== Proteins co-purifying with Strep-tagged HypB from Methanococcus maripaludis compared with empty-vector pull-downs ==

HypB is a GTP-binding metallochaperone that, together with HypA, delivers nickel to the active site of [NiFe]-hydrogenase large subunits during their maturation. Here a Strep-tagged HypB (MMP1520) was overexpressed in the methanogenic archaeon Methanococcus maripaludis and purified on Strep-Tactin resin. Co-purifying proteins were compared with those recovered by the same procedure from cells carrying an empty vector.

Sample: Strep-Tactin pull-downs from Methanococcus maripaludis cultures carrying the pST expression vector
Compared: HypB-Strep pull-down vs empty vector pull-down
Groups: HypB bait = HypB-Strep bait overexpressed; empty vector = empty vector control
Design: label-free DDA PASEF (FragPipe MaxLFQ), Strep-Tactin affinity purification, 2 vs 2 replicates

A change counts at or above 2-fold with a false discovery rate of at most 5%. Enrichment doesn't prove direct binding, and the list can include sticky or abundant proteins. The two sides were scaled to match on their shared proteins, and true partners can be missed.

Of 204 proteins compared, 4 were enriched.

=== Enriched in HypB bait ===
MMP0208, 4Fe-4S ferredoxin-type domain-containing protein [430-fold, 2/2 agree, q=0.005]
MMP1520, ATP/GTP-binding site motif A (P-loop):HypB/UreG, nucleotide-binding:Hydrogenase accessory protein HypB [340-fold, 2/2 agree, q=0.0002]
MMP1314, Phosphoesterase, RecJ-like:RNA binding S1:OB-fold nucleic acid binding domain Related protein [33-fold, 2/2 agree, q=0.05]
fttA, Transcription termination factor FttA [5.3-fold, 2/2 agree, q=0.03]

The HypB bait itself (MMP1520, a HypB/UreG-family P-loop GTPase) is among the most enriched proteins, alongside a 4Fe-4S ferredoxin-type protein (MMP0208). An RNA-binding S1-domain phosphoesterase also co-purifies, which may reflect nucleic acid-bridged or nonspecific binding rather than direct contact with HypB. The two replicates per group appear to be duplicate LC-MS/MS runs of the same pull-down rather than independent cultures.